AP1G1 (AP-1 complex subunit gamma), Felis catus

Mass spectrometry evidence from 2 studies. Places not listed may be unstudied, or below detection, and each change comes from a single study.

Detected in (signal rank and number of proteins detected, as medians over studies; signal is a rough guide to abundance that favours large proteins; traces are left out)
renal cortex  #1100 of 2600 (1 study)
renal medulla  #1200 of 2400 (1 study)
oocytes  #2100 of 3200 (1 study)